## G3P (Glyceraldehyde-3-phosphate dehydrogenase), Salmo salar [B5X3K2]

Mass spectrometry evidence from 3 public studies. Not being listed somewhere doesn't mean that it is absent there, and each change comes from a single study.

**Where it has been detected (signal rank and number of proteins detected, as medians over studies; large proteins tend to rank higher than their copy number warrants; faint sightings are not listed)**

optic tectum [#8 of 9400 (1 study)]
medulla oblongata [#9 of 9100 (1 study)]
telencephalon [#11 of 9700 (1 study)]
cerebellum [#11 of 9300 (1 study)]
pituitary gland [#20 of 9400 (1 study)]
foodcrust [#6 of 190 (1 study)]
skin mucus [#24 of 860 (1 study)]